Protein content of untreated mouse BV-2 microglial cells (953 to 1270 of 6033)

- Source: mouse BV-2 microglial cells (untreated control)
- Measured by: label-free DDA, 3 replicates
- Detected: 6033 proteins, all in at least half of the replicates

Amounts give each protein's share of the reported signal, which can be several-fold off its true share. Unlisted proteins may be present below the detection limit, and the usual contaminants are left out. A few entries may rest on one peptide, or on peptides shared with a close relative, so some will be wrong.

rank,gene_name,abundance (ppm)
953,Trnt1,170
954,Pck2,170
955,Adss2,170
956,Nup50,170
957,Pfas,170
958,Ddx27,170
959,Upf1,170
960,Gbe1,170
961,Suclg1,170
962,Pdxk,170
963,Pdcd11,170
964,Ap2b1,170
965,Diaph1,170
966,Plec,170
967,Ppp2r2a,170
968,Rrp1,170
969,Znf706,170
970,Taf15,170
971,Gpd2,170
972,Ssrp1,170
973,Nlrp10,170
974,Clint1,170
975,Pdhb,160
976,Tmem109,160
977,Slc25a1,160
978,Atxn10,160
979,Psph,160
980,Chchd3,160
981,Chd3,160
982,U2af2,160
983,Snrpd1,160
984,Trmt5,160
985,Vps52,160
986,Snrpb2,160
987,Nup205,160
988,Rbm25,160
989,Slc7a6os,160
990,Dynlrb1,160
991,Uhrf1,160
992,Slc25a13,160
993,Bcat1,160
994,Sgta,160
995,Bzw2,160
996,Gnl3,160
997,Srrm2,160
998,Plekho2,160
999,Dnaja1,160
1000,Aldh18a1,160
1001,Rtn3,160
1002,Rhoa,160
1003,Uggt1,160
1004,Cltb,160
1005,Nedd8,160
1006,Dhx30,160
1007,Heatr3,160
1008,Pla2g4a,160
1009,Gstp1,160
1010,Cdv3,160
1011,Arcn1,160
1012,Sar1a,160
1013,Jpt2,160
1014,Swap70,160
1015,Cstf2,160
1016,Plb1,160
1017,Nudcd1,160
1018,Morf4l2,160
1019,Slk,160
1020,Snrpc,160
1021,Vps51,160
1022,Phf5a,160
1023,Wbp4,160
1024,Psmb3,160
1025,Oasl1,160
1026,Renbp,150
1027,Map2k2,150
1028,Hcfc1,150
1029,Tcirg1,150
1030,Uck2,150
1031,Smap,150
1032,Atp8b4,150
1033,Tomm6,150
1034,Itpa,150
1035,Snrnp40,150
1036,Pdcd5,150
1037,Sec11a,150
1038,Prdx5,150
1039,Bclaf1,150
1040,Zc3h15,150
1041,Cope,150
1042,Abcf2,150
1043,Magoh,150
1044,Pak2,150
1045,Timm50,150
1046,Kpna3,150
1047,Map2k1,150
1048,Pus7,150
1049,Hsd17b10,150
1050,Casp3,150
1051,Ube2m,150
1052,Ddx17,150
1053,Skp1,150
1054,Vamp2,150
1055,Smarcc2,150
1056,Vcl,150
1057,Psmd1,150
1058,Mapk1,150
1059,Txndc5,150
1060,Plod1,150
1061,Plp2,150
1062,Trmt2a,150
1063,Hk1,150
1064,Mfge8,150
1065,Hat1,150
1066,Acin1,150
1067,Txndc17,150
1068,Mroh6,150
1069,Mthfsd,150
1070,Tpr,150
1071,Rrp12,150
1072,Gfus,150
1073,G3bp2,150
1074,Adrm1,150
1075,Aatf,150
1076,Pcnp,150
1077,Fubp3,150
1078,Tbck,150
1079,Abcg1,150
1080,Psmg1,150
1081,Ahcyl2,150
1082,Rfc4,150
1083,Copg1,150
1084,Ebna1bp2,140
1085,Ybx3,140
1086,Atp6v1h,140
1087,Rab2a,140
1088,Nup62,140
1089,Pnp,140
1090,Snrpe,140
1091,Reep5,140
1092,Mettl3,140
1093,Fnta,140
1094,Ctsa,140
1095,Inpp5d,140
1096,Anxa7,140
1097,Thyn1,140
1098,Ckap4,140
1099,Vps13c,140
1100,Gabarapl1,140
1101,Ccs,140
1102,Emb,140
1103,Klhdc4,140
1104,Rad23b,140
1105,Rab1b,140
1106,Thumpd1,140
1107,Cwf19l2,140
1108,Bid,140
1109,Gtf2f2,140
1110,Arf6,140
1111,Pmpcb,140
1112,Ube2c,140
1113,Nckap1l,140
1114,Zpr1,140
1115,Dync1li1,140
1116,Snw1,140
1117,Ddx46,140
1118,Rae1,140
1119,Dcaf13,140
1120,Psme2,140
1121,Psmb10,140
1122,Spcs3,140
1123,Dnajb11,140
1124,Atp6v1f,140
1125,Abracl,140
1126,Luc7l,140
1127,Mtx1,140
1128,Abr,140
1129,Flnb,140
1130,Nup35,140
1131,Arhgap1,140
1132,Dnph1,140
1133,Myg1,140
1134,Pdap1,140
1135,Gpt,140
1136,Exosc6,140
1137,Ciapin1,140
1138,Pin1,140
1139,Yrdc,140
1140,Prrc2c,140
1141,Tpd52,140
1142,Tomm34,140
1143,Mrps26,140
1144,Ncapd2,140
1145,Acad9,140
1146,Parn,140
1147,Sucla2,140
1148,Ncf2,140
1149,Nob1,140
1150,Rab6a,140
1151,Chd4,130
1152,Dnm1l,130
1153,Tmprss13,130
1154,Srgap3,130
1155,Psip1,130
1156,Top2a,130
1157,Mapk14,130
1158,Rsu1,130
1159,Msto1,130
1160,Ppm1g,130
1161,Vav1,130
1162,Pacsin2,130
1163,Ctbp1,130
1164,Atp5me,130
1165,Cars1,130
1166,Smc1a,130
1167,Rpa1,130
1168,Utp4,130
1169,Nucb1,130
1170,Eral1,130
1171,Timm44,130
1172,Prkcsh,130
1173,Dnajc7,130
1174,Gpatch3,130
1175,Bltp2,130
1176,Arl8b,130
1177,Ap1m1,130
1178,Smc3,130
1179,Aldoc,130
1180,Gemin5,130
1181,Lzic,130
1182,Rhog,130
1183,H2-D1,130
1184,Wapl,130
1185,Dazap1,130
1186,Mrfap1,130
1187,Anxa4,130
1188,Ythdf2,130
1189,Rab24,130
1190,Dbnl,130
1191,Bcap29,130
1192,Fundc2,130
1193,Cers2,130
1194,Ilf3,130
1195,Tfg,130
1196,Samm50,130
1197,Cenpv,130
1198,Rac2,130
1199,Mtrex,130
1200,Bacc1,130
1201,Skic8,130
1202,Eif5b,130
1203,Smc2,130
1204,Gm8251,130
1205,Map2k4,130
1206,Colgalt1,130
1207,Ddx24,130
1208,Smchd1,130
1209,Lig1,130
1210,Arhgap23,130
1211,Nup88,130
1212,Dhx37,130
1213,Las1l,130
1214,Hspbp1,130
1215,Sec23b,130
1216,Pygb,130
1217,Bola1,130
1218,Uchl3,130
1219,Comt,130
1220,Rpa2,130
1221,Nsf,130
1222,Me2,130
1223,Scd2,130
1224,Nup153,130
1225,Elac2,120
1226,Ctss,120
1227,Acads,120
1228,Adnp,120
1229,Myo1c,120
1230,Tbca,120
1231,Nipsnap2,120
1232,Exosc8,120
1233,Apoe,120
1234,Eif3m,120
1235,Gba1,120
1236,Dnajc8,120
1237,Vrk1,120
1238,Bri3bp,120
1239,Mpp1,120
1240,Myef2,120
1241,Eif2a,120
1242,Inppl1,120
1243,S100a11,120
1244,Psmc5,120
1245,Lman1,120
1246,Nrdc,120
1247,Pitrm1,120
1248,Timm23,120
1249,Ckap5,120
1250,Picalm,120
1251,Sf3a2,120
1252,Anp32e,120
1253,Sec31a,120
1254,Spcs2,120
1255,Asph,120
1256,Mrpl12,120
1257,Dync1i2,120
1258,Ogfr,120
1259,Msmo1,120
1260,Yars2,120
1261,Nomo1,120
1262,Nle1,120
1263,Sf3b6,120
1264,Lrrc47,120
1265,Rbm28,120
1266,Cdc5l,120
1267,Dcps,120
1268,Pls3,120
1269,Tmx1,120
1270,Fam162a,120